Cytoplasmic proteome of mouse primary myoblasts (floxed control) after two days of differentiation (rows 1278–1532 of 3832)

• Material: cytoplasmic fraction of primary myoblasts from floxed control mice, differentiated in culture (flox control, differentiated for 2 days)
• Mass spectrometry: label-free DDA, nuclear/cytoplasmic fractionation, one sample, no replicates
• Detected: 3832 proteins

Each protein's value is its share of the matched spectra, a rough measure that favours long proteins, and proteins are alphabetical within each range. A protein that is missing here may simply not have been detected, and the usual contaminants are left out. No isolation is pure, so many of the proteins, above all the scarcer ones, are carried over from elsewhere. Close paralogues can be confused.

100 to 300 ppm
ATP-binding cassette sub-family B member 10, mitochondrial (Abcb10) [Q9JI39]: known location: mitochondrion; Multidrug resistance-associated protein 1 (Abcc1) [O35379]: known location: cell membrane and basolateral cell membrane; ATP-binding cassette sub-family D member 3 (Abcd3) [P55096]: known location: peroxisome; Phosphatidylserine lipase ABHD16A (Abhd16a) [Q9Z1Q2]: known location: membrane; Abl interactor 1 (Abi1) [Q8CBW3]: known location: cytoplasm and nucleus; Cytosolic acyl coenzyme A thioester hydrolase (Acot7) [Q91V12]: known location: cytoplasm and cytosol; Lysosomal acid phosphatase (Acp2) [P24638]: known location: lysosome; Long-chain-fatty-acid--CoA ligase 5 (Acsl5) [Q8JZR0]: known location: mitochondrion and endoplasmic reticulum; Acetyl-coenzyme A synthetase, cytoplasmic (Acss2) [Q9QXG4]: known location: cytoplasm and cytosol; Alpha-actinin-3 (Actn3) [O88990].
Adipocyte enhancer-binding protein 1 (Aebp1) [Q640N1]: known location: secreted and cytoplasm; 1-acyl-sn-glycerol-3-phosphate acyltransferase gamma (Agpat3) [Q9D517]: known location: endoplasmic reticulum and nucleus; Alkyldihydroxyacetonephosphate synthase, peroxisomal (Agps) [Q8C0I1]: known location: peroxisome; GTP:AMP phosphotransferase AK3, mitochondrial (Ak3) [Q9WTP7]: known location: mitochondrion; Aldehyde dehydrogenase family 3 member A2 (Aldh3a2) [P47740]: known location: membrane and microsome membrane; Delta-1-pyrroline-5-carboxylate dehydrogenase, mitochondrial (Aldh4a1) [Q8CHT0]: known location: mitochondrion; Ankyrin-2 (Ank2) [Q8C8R3]: known location: cytoplasm and cytoskeleton; Ankyrin repeat domain-containing protein 17 (Ankrd17) [Q99NH0]: known location: cytoplasm and nucleus; AP-1 complex subunit mu-1 (Ap1m1) [P35585]: known location: Golgi and cytoplasmic vesicle; ADP-ribosylation factor 6 (Arf6) [P62331]: known location: cytoplasm and cytosol.
Rho GTPase-activating protein 35 (Arhgap35) [Q91YM2]: known location: cytoplasm and cytoskeleton; Rho guanine nucleotide exchange factor 40 (Arhgef40) [Q3UPH7]: known location: cytoplasm; Rho guanine nucleotide exchange factor 7 (Arhgef7) [Q9ES28]: known location: cell junction and focal adhesion; ADP-ribosylation factor-like protein 1 (Arl1) [P61211]: known location: Golgi and membrane; Actin-related protein 2/3 complex subunit 4 (Arpc4) [P59999]: known location: cytoplasm and cytoskeleton; Arylsulfatase B (Arsb) [P50429]: known location: lysosome and cell surface; Ubiquitin-like-conjugating enzyme ATG3 (Atg3) [Q9CPX6]: known location: cytoplasm; Atlastin-2 (Atl2) [Q6PA06]: known location: endoplasmic reticulum; V-type proton ATPase subunit E 1 (Atp6v1e1) [P50518]: known location: apical cell membrane and cytoplasmic vesicle; Basal cell adhesion molecule (Bcam) [Q9R069]: known location: cell membrane.
Branched-chain-amino-acid aminotransferase, cytosolic (Bcat1) [P24288]: known location: cytoplasm; Flavin reductase (NADPH) (Blvrb) [Q923D2]: known location: cytoplasm; F-actin-capping protein subunit alpha-1 (Capza1) [P47753]: known location: cytoplasm and cytoskeleton; Calcium-regulated heat stable protein 1 (Carhsp1) [Q9CR86]: known location: cytoplasm and p-body; Caveolin-1 (Cav1) [P49817]: known location: Golgi and cell membrane; E3 ubiquitin-protein ligase CBL (Cbl) [P22682]: known location: cytoplasm and cell membrane; Cell cycle and apoptosis regulator protein 2 (Ccar2) [Q8VDP4]: known location: nucleus and cytoplasm; PAT complex subunit CCDC47 (Ccdc47) [Q9D024]: known location: endoplasmic reticulum and rough endoplasmic reticulum membrane; CD2-associated protein (Cd2ap) [Q9JLQ0]: known location: cytoplasm and cytoskeleton; Platelet glycoprotein 4 (Cd36) [Q08857]: known location: cell membrane and apical cell membrane.
Cell division cycle protein 23 homolog (Cdc23) [Q8BGZ4]; Serine/threonine-protein kinase MRCK beta (Cdc42bpb) [Q7TT50]: known location: cytoplasm and cell membrane; Protein CDV3 (Cdv3) [Q4VAA2]: known location: cytoplasm; Cofilin-2 (Cfl2) [P45591]: known location: nucleus and cytoplasm; Charged multivesicular body protein 4b (Chmp4b) [Q9D8B3]: known location: cytoplasm and cytosol; COP9 signalosome complex subunit 5 (Cops5) [O35864]: known location: cytoplasm and cytosol; COP9 signalosome complex subunit 6 (Cops6) [O88545]: known location: cytoplasm and nucleus; Ubiquinone biosynthesis protein COQ9, mitochondrial (Coq9) [Q8K1Z0]: known location: mitochondrion; Inactive carboxypeptidase-like protein X2 (Cpxm2) [Q9D2L5]: known location: secreted; Carnitine O-acetyltransferase (Crat) [P47934]: known location: endoplasmic reticulum and peroxisome.
Protein disulfide isomerase Creld2 (Creld2) [Q9CYA0]: known location: endoplasmic reticulum; Cysteine-rich protein 1 (Crip1) [P63254]; Quinone oxidoreductase-like protein 1 (Cryzl1) [Q921W4]: known location: early endosome; Cytochrome b5 (Cyb5a) [P56395]: known location: endoplasmic reticulum and microsome membrane; CYFIP-related Rac1 interactor B (Cyrib) [Q921M7]: known location: membrane and mitochondrion; Lipoamide acyltransferase component of branched-chain alpha-keto acid dehydrogenase complex, mitochondrial (Dbt) [P53395]: known location: mitochondrion; Serine/threonine-protein kinase DCLK1 (Dclk1) [Q9JLM8]; Protein DDI1 homolog 2 (Ddi2) [A2ADY9]: known location: cytoplasm and cytosol; Probable ATP-dependent RNA helicase DDX17 (Ddx17) [Q501J6]: known location: nucleus and nucleolus; ATP-dependent RNA helicase DDX19A (Ddx19a) [Q61655]: known location: cytoplasm and nucleus.
DENN domain-containing protein 10 (Dennd10) [Q9D8N2]: known location: late endosome; Dipeptidyl peptidase 2 (Dpp7) [Q9ET22]: known location: lysosome and cytoplasmic vesicle; Developmentally-regulated GTP-binding protein 2 (Drg2) [Q9QXB9]: known location: nucleus and cytoplasm; Enoyl-CoA delta isomerase 1, mitochondrial (Eci1) [P42125]: known location: mitochondrion; ER degradation-enhancing alpha-mannosidase-like protein 3 (Edem3) [Q2HXL6]: known location: endoplasmic reticulum; Eukaryotic translation elongation factor 1 epsilon-1 (Eef1e1) [Q9D1M4]: known location: cytoplasm and nucleus; EF-hand domain-containing protein D2 (Efhd2) [Q9D8Y0]: known location: membrane raft; Translation initiation factor eIF2B subunit beta (Eif2b2) [Q99LD9]: known location: cytoplasm and cytosol; Eukaryotic translation initiation factor 4E (Eif4e) [P63073]: known location: cytoplasm and p-body; Zinc phosphodiesterase ELAC protein 2 (Elac2) [Q80Y81]: known location: mitochondrion and nucleus.
Elongin-B (Elob) [P62869]: known location: nucleus; Embigin (Emb) [P21995]: known location: cell membrane and synapse; Persulfide dioxygenase ETHE1, mitochondrial (Ethe1) [Q9DCM0]: known location: cytoplasm and nucleus; Exocyst complex component 4 (Exoc4) [O35382]: known location: midbody and midbody ring; Protein FAM162A (Fam162a) [Q9D6U8]: known location: mitochondrion; F-box only protein 6 (Fbxo6) [Q9QZN4]: known location: cytoplasm; Follistatin-related protein 1 (Fstl1) [Q62356]: known location: secreted; Guanylate-binding protein 6 (Gbp6) [A0A0G2JDV3]: known location: cytoplasmic vesicle; GRIP and coiled-coil domain-containing protein 1 (Gcc1) [Q9D4H2]: known location: cytoplasm and Golgi; Alpha-galactosidase A (Gla) [P51569]: known location: lysosome.
GDP-mannose 4,6 dehydratase (Gmds) [Q8K0C9]; GMP reductase 2 (Gmpr2) [Q99L27]; Guanine nucleotide-binding protein subunit alpha-11 (Gna11) [P21278]: known location: cell membrane and cytoplasm; Guanine nucleotide-binding protein G(s) subunit alpha isoforms XLas (Gnas) [Q6R0H7]: known location: cell membrane and apical cell membrane; Glucosamine-6-phosphate deaminase 1 (Gnpda1) [O88958]: known location: cytoplasm; Growth factor receptor-bound protein 10 (Grb10) [Q60760]: known location: cytoplasm; Glycogen synthase kinase-3 beta (Gsk3b) [Q9WV60]: known location: cytoplasm and nucleus; Glutathione S-transferase Mu 5 (Gstm5) [P48774]: known location: cytoplasm; Beta-glucuronidase (Gusb) [P12265]: known location: lysosome and endoplasmic reticulum; Hydroxyacyl-coenzyme A dehydrogenase, mitochondrial (Hadh) [Q61425]: known location: mitochondrion and nucleus.
Histidine--tRNA ligase, mitochondrial (Hars2) [Q99KK9]: known location: mitochondrion; Beta-hexosaminidase subunit alpha (Hexa) [P29416]: known location: lysosome; Signal peptide peptidase (Hm13) [Q9D8V0]: known location: endoplasmic reticulum and membrane; Hypoxanthine-guanine phosphoribosyltransferase (Hprt1) [P00493]: known location: cytoplasm; Heat shock 70 kDa protein 12A (Hspa12a) [Q8K0U4]: known location: cytoplasm and nucleus; Isopentenyl-diphosphate Delta-isomerase 1 (Idi1) [P58044]: known location: peroxisome; Interferon-induced transmembrane protein 3 (Ifitm3) [Q9CQW9]: known location: cell membrane and late endosome membrane; Inositol monophosphatase 1 (Impa1) [O55023]: known location: cytoplasm; Inositol 1,4,5-trisphosphate-gated calcium channel ITPR3 (Itpr3) [P70227]: known location: endoplasmic reticulum and cytoplasmic vesicle; Isovaleryl-CoA dehydrogenase, mitochondrial (Ivd) [Q9JHI5]: known location: mitochondrion.
Trans-L-3-hydroxyproline dehydratase (L3hypdh) [Q9CXA2]; La-related protein 1 (Larp1) [Q6ZQ58]: known location: cytoplasm and cytoplasmic granule; L-lactate dehydrogenase B chain (Ldhb) [P16125]: known location: cytoplasm and mitochondrion; Leucine-rich repeat-containing protein 59 (Lrrc59) [Q922Q8]: known location: microsome membrane and endoplasmic reticulum; Putative RNA-binding protein Luc7-like 2 (Luc7l2) [Q7TNC4]: known location: nucleus and nucleoplasm; Acyl-protein thioesterase 1 (Lypla1) [P97823]: known location: cytoplasm and cell membrane; Protein LZIC (Lzic) [Q8K3C3]; Mitogen-activated protein kinase kinase kinase kinase 5 (Map4k5) [Q8BPM2]: known location: cytoplasm; DNA replication licensing factor MCM2 (Mcm2) [P97310]: known location: nucleus and chromosome; DNA replication licensing factor MCM3 (Mcm3) [P25206]: known location: nucleus and chromosome.
DNA replication licensing factor MCM5 (Mcm5) [P49718]: known location: nucleus and chromosome; Protein MEMO1 (Memo1) [Q91VH6]; Lactadherin (Mfge8) [P21956]: known location: membrane and secreted; Mixed lineage kinase domain-like protein (Mlkl) [Q9D2Y4]: known location: cytoplasm and cell membrane; 72 kDa type IV collagenase (Mmp2) [P33434]: known location: secreted and extracellular space; Large ribosomal subunit protein mL39 (Mrpl39) [Q9JKF7]: known location: mitochondrion; Protein LYRIC (Mtdh) [Q80WJ7]: known location: endoplasmic reticulum and nucleus; Unconventional myosin-VI (Myo6) [Q64331]: known location: Golgi and nucleus; N-alpha-acetyltransferase 50 (Naa50) [Q6PGB6]: known location: cytoplasm and nucleus; NADH dehydrogenase [ubiquinone] 1 alpha subcomplex subunit 9, mitochondrial (Ndufa9) [Q9DC69]: known location: mitochondrion.
Protein arginine methyltransferase NDUFAF7, mitochondrial (Ndufaf7) [Q9CWG8]: known location: mitochondrion; Neudesin (Nenf) [Q9CQ45]: known location: secreted and extracellular space; NHL repeat-containing protein 2 (Nhlrc2) [Q8BZW8]: known location: cytoplasm and cytosol; NIF3-like protein 1 (Nif3l1) [Q9EQ80]: known location: cytoplasm and nucleus; Deaminated glutathione amidase (Nit1) [Q8VDK1]: known location: mitochondrion and cytoplasm; Omega-amidase NIT2 (Nit2) [Q9JHW2]: known location: cytoplasm; Glycylpeptide N-tetradecanoyltransferase 1 (Nmt1) [O70310]: known location: cytoplasm and cytosol; NudC domain-containing protein 1 (Nudcd1) [Q6PIP5]: known location: cytoplasm and nucleus; Oxysterol-binding protein-related protein 9 (Osbpl9) [A2A8Z1]: known location: late endosome membrane and Golgi; Osteoclast-stimulating factor 1 (Ostf1) [Q62422]: known location: cytoplasm.
Protein kinase C and casein kinase substrate in neurons protein 2 (Pacsin2) [Q9WVE8]: known location: cytoplasm and cytoskeleton; Protein kinase C and casein kinase II substrate protein 3 (Pacsin3) [Q99JB8]: known location: cytoplasm and cell membrane; Bifunctional 3'-phosphoadenosine 5'-phosphosulfate synthase 2 (Papss2) [O88428]; Protein mono-ADP-ribosyltransferase PARP4 (Parp4) [E9PYK3]: known location: cytoplasm and nucleus; Proliferating cell nuclear antigen (Pcna) [P17918]: known location: nucleus; Prenylcysteine oxidase 1-like (Pcyox1l) [Q8C7K6]: known location: secreted; Ethanolamine-phosphate cytidylyltransferase (Pcyt2) [Q922E4]; 28 kDa heat- and acid-stable phosphoprotein (Pdap1) [Q3UHX2]; 2',5'-phosphodiesterase 12 (Pde12) [Q3TIU4]: known location: mitochondrion; Pyruvate dehydrogenase phosphatase regulatory subunit, mitochondrial (Pdpr) [Q7TSQ8]: known location: mitochondrion.
PDZ domain-containing protein 8 (Pdzd8) [B9EJ80]: known location: endoplasmic reticulum; E3 ubiquitin-protein ligase PDZRN3 (Pdzrn3) [Q69ZS0]: known location: synapse and cytoplasm; Prefoldin subunit 2 (Pfdn2) [O70591]: known location: nucleus and cytoplasm; Glycerol-3-phosphate phosphatase (Pgp) [Q8CHP8]; Membrane-associated progesterone receptor component 2 (Pgrmc2) [Q80UU9]: known location: membrane and nucleus; CDP-diacylglycerol--glycerol-3-phosphate 3-phosphatidyltransferase, mitochondrial (Pgs1) [Q8BHF7]: known location: mitochondrion; Phosphatidylinositol-binding clathrin assembly protein (Picalm) [Q7M6Y3]: known location: cell membrane and membrane; GPI-anchor transamidase component PIGS (Pigs) [Q6PD26]: known location: endoplasmic reticulum; Phosphatidylinositol transfer protein alpha isoform (Pitpna) [P53810]: known location: cytoplasm and nucleus; Polycystin-2 (Pkd2) [O35245]: known location: cell projection and cilium membrane.
Serine/threonine-protein kinase N2 (Pkn2) [Q8BWW9]: known location: cytoplasm and nucleus; 5'-3' exonuclease PLD3 (Pld3) [O35405]: known location: endoplasmic reticulum and lysosome; Pleckstrin homology domain-containing family O member 2 (Plekho2) [Q8K124]; Protein O-glucosyltransferase 2 (Poglut2) [Q9JHP7]: known location: endoplasmic reticulum; Inorganic pyrophosphatase 2, mitochondrial (Ppa2) [Q91VM9]: known location: mitochondrion; Protein phosphatase 1 regulatory subunit 12A (Ppp1r12a) [Q9DBR7]: known location: cytoplasm and cytoskeleton; Serine/threonine-protein phosphatase 2A 56 kDa regulatory subunit (Ppp2r5d) [Q7TNL5]; Serine/threonine-protein phosphatase 4 catalytic subunit (Ppp4c) [P97470]: known location: cytoplasm and nucleus; Serine/threonine-protein phosphatase 4 regulatory subunit 1 (Ppp4r1) [Q8K2V1]; 5'-AMP-activated protein kinase catalytic subunit alpha-1 (Prkaa1) [Q5EG47]: known location: cytoplasm and nucleus.
Protein kinase C delta type (Prkcd) [P28867]: known location: cytoplasm and perinuclear region; cGMP-dependent protein kinase 1 (Prkg1) [P0C605]: known location: cytoplasm; Protein arginine N-methyltransferase 5 (Prmt5) [Q8CIG8]: known location: cytoplasm and nucleus; Protein prune homolog 2 (Prune2) [Q52KR3]: known location: cytoplasm; Proteasome subunit beta type-1 (Psmb1) [O09061]: known location: cytoplasm and nucleus; Proteasome subunit beta type-7 (Psmb7) [P70195]: known location: cytoplasm and nucleus; Focal adhesion kinase 1 (Ptk2) [P34152]: known location: cell junction and focal adhesion; Peroxidasin homolog (Pxdn) [Q3UQ28]: known location: secreted and extracellular space; Paxillin (Pxn) [Q8VI36]: known location: cytoplasm and cytoskeleton; Ras-related protein Rab-31 (Rab31) [Q921E2]: known location: early endosome and Golgi.
Ras-related protein Rab-32 (Rab32) [Q9CZE3]: known location: mitochondrion and cytoplasmic vesicle; Ras-related protein Rab-4B (Rab4b) [Q91ZR1]: known location: cell membrane and early endosome membrane; Rab GTPase-binding effector protein 2 (Rabep2) [Q91WG2]: known location: cytoplasm and early endosome; Ras-related C3 botulinum toxin substrate 1 (Rac1) [P63001]: known location: cell membrane and melanosome; Ankycorbin (Rai14) [Q9EP71]: known location: cytoplasm and cytoskeleton; Ran GTPase-activating protein 1 (Rangap1) [P46061]: known location: cytoplasm and nucleus; Retinol-binding protein 1 (Rbp1) [Q00915]: known location: cytoplasm and lipid droplet; Protein RCC2 (Rcc2) [Q8BK67]: known location: nucleus and nucleolus; Rho-related GTP-binding protein RhoG (Rhog) [P84096]: known location: cell membrane; Mitochondrial Rho GTPase 1 (Rhot1) [Q8BG51]: known location: mitochondrion.
RILP-like protein 1 (Rilpl1) [Q9JJC6]: known location: cytoplasm and cytosol; Receptor-interacting serine/threonine-protein kinase 1 (Ripk1) [Q60855]: known location: cytoplasm and cell membrane; Rho-associated protein kinase 1 (Rock1) [P70335]: known location: cytoplasm and cytoskeleton; Large ribosomal subunit protein uL11 (Rpl12) [P35979]: known location: cytoplasm; Large ribosomal subunit protein P2 (Rplp2) [P99027]; Ras-related GTP-binding protein A (Rraga) [Q80X95]: known location: cytoplasm and nucleus; RUN and FYVE domain-containing protein 1 (Rufy1) [Q8BIJ7]: known location: early endosome membrane; Secretory carrier-associated membrane protein 3 (Scamp3) [O35609]: known location: membrane; Protein sel-1 homolog 1 (Sel1l) [Q9Z2G6]: known location: endoplasmic reticulum; Septin-2 (Septin2) [P42208]: known location: cytoplasm and cytoskeleton.
Protein SET (Set) [Q9EQU5]: known location: cytoplasm and cytosol; Splicing factor 3B subunit 3 (Sf3b3) [Q921M3]: known location: nucleus; Endophilin-A2 (Sh3gl1) [Q62419]: known location: cytoplasm and early endosome membrane; SH3 domain-containing kinase-binding protein 1 (Sh3kbp1) [Q8R550]: known location: cytoplasm and cytoskeleton; Nucleotide exchange factor SIL1 (Sil1) [Q9EPK6]: known location: endoplasmic reticulum; Superkiller complex protein 3 (Skic3) [F8VPK0]: known location: cytoplasm and nucleus; Mitochondrial 2-oxoglutarate/malate carrier protein (Slc25a11) [Q9CR62]: known location: mitochondrion; Long-chain fatty acid transport protein 4 (Slc27a4) [Q91VE0]: known location: endoplasmic reticulum; Solute carrier family 38 member 10 (Slc38a10) [Q5I012]: known location: membrane; Sarcolemmal membrane-associated protein (Slmap) [Q3URD3]: known location: cell membrane and sarcolemma.
Histone-lysine N-methyltransferase Smyd1 (Smyd1) [P97443]: known location: cytoplasm and nucleus; Synaptosomal-associated protein 47 (Snap47) [Q8R570]: known location: endomembrane system and cytoplasm; Sulfide:quinone oxidoreductase, mitochondrial (Sqor) [Q9R112]: known location: mitochondrion; SLIT-ROBO Rho GTPase-activating protein 2 (Srgap2) [Q91Z67]: known location: cell membrane and cell projection; Serine/threonine-protein kinase 24 (Stk24) [Q99KH8]: known location: cytoplasm and nucleus; Stonin-1 (Ston1) [Q8CDJ8]: known location: cytoplasm and membrane; Striatin-interacting protein 1 (Strip1) [Q8C079]: known location: cytoplasm; Striatin-3 (Strn3) [Q9ERG2]: known location: cytoplasm and membrane; Steryl-sulfatase (Sts) [P50427]: known location: microsome membrane and endoplasmic reticulum; Dolichyl-diphosphooligosaccharide--protein glycosyltransferase subunit STT3B (Stt3b) [Q3TDQ1]: known location: endoplasmic reticulum.
E3 ubiquitin-protein ligase CHIP (Stub1) [Q9WUD1]: known location: cytoplasm and nucleus; Syntaxin-binding protein 1 (Stxbp1) [O08599]: known location: cytoplasm and cytosol; Syntaxin-binding protein 3 (Stxbp3) [Q60770]: known location: cytoplasm and cytosol; Activated RNA polymerase II transcriptional coactivator p15 (Sub1) [P11031]: known location: nucleus; TAR DNA-binding protein 43 (Tardbp) [Q921F2]: known location: nucleus and cytoplasm; TBC1 domain family member 8B (Tbc1d8b) [A3KGB4]: known location: cytoplasm and cytosol; Tubulin-specific chaperone A (Tbca) [P48428]: known location: cytoplasm and cytoskeleton; V-type proton ATPase subunit a (Tcirg1) [Q9JL12]; Very-long-chain enoyl-CoA reductase (Tecr) [Q9CY27]: known location: endoplasmic reticulum; Transmembrane 9 superfamily member 4 (Tm9sf4) [Q8BH24]: known location: membrane and Golgi.
Transmembrane emp24 domain-containing protein 5 (Tmed5) [Q9CXE7]: known location: endoplasmic reticulum and Golgi; Protein O-mannosyl-transferase TMTC3 (Tmtc3) [Q8BRH0]: known location: membrane and endoplasmic reticulum; Tenascin (Tnc) [Q80YX1]: known location: secreted and extracellular space; Transportin-2 (Tnpo2) [Q99LG2]: known location: cytoplasm and nucleus; Mitochondrial import receptor subunit TOM34 (Tomm34) [Q9CYG7]: known location: cytoplasm and mitochondrion; Torsin-1A-interacting protein 2 (Tor1aip2) [Q8BYU6]: known location: endoplasmic reticulum and nucleus; Tumor protein D54 (Tpd52l2) [Q9CYZ2]; Tropomyosin alpha-3 chain (Tpm3) [P21107]: known location: cytoplasm and cytoskeleton; Tropomyosin 3, related sequence 7 (Tpm3-rs7) [D3Z2H9]; Trafficking protein particle complex subunit 11 (Trappc11) [B2RXC1]: known location: Golgi.
E3 ubiquitin-protein ligase TRIM47 (Trim47) [Q8C0E3]: known location: cytoplasm and nucleus; Tumor susceptibility gene 101 protein (Tsg101) [Q61187]: known location: cytoplasm and early endosome membrane; Titin (Ttn) [A2ASS6]: known location: cytoplasm and nucleus; Twinfilin-2 (Twf2) [Q9Z0P5]: known location: cytoplasm and cytoskeleton; Thioredoxin domain-containing protein 12 (Txndc12) [Q9CQU0]: known location: endoplasmic reticulum; Thioredoxin reductase 1, cytoplasmic (Txnrd1) [Q9JMH6]: known location: cytoplasm; Ubiquitin-conjugating enzyme E2 J1 (Ube2j1) [Q9JJZ4]: known location: endoplasmic reticulum; Ubiquitin-conjugating enzyme E2 L3 (Ube2l3) [P68037]: known location: nucleus and cytoplasm; Ubiquilin-2 (Ubqln2) [Q9QZM0]: known location: cytoplasm and nucleus; Uridine-cytidine kinase-like 1 (Uckl1) [Q91YL3]: known location: cytoplasm and nucleus.
E3 UFM1-protein ligase 1 (Ufl1) [Q8CCJ3]: known location: endoplasmic reticulum and cytoplasm; Protein unc-45 homolog A (Unc45a) [Q99KD5]: known location: cytoplasm and perinuclear region; Ubiquitin carboxyl-terminal hydrolase 25 (Usp25) [P57080]: known location: cytoplasm and nucleus; Vesicle-associated membrane protein-associated protein A (Vapa) [Q9WV55]: known location: endoplasmic reticulum and cell membrane; Vasodilator-stimulated phosphoprotein (Vasp) [P70460]: known location: cytoplasm and cytoskeleton; Prefoldin subunit 3 (Vbp1) [P61759]: known location: cytoplasm and nucleus; Vascular cell adhesion protein 1 (Vcam1) [P29533]: known location: cell membrane and secreted; Vacuolar protein sorting-associated protein 29 (Vps29) [Q9QZ88]: known location: cytoplasm and membrane; WD repeat-containing protein 11 (Wdr11) [Q8K1X1]: known location: cytoplasm and cytoskeleton; WD repeat-containing protein 44 (Wdr44) [Q6NVE8]: known location: cytoplasm and cytosol.
Xanthine dehydrogenase/oxidase (Xdh) [Q00519]: known location: cytoplasm and peroxisome; Synaptobrevin homolog YKT6 (Ykt6) [Q9CQW1]: known location: cytoplasm and cytosol; Zinc finger C2HC domain-containing protein 1A (Zc2hc1a) [Q8BJH1]; Zinc finger protein ZPR1 (Zpr1) [Q62384]: known location: nucleus and cytoplasm; Centromere/kinetochore protein zw10 homolog (Zw10) [O54692]: known location: cytoplasm and endoplasmic reticulum.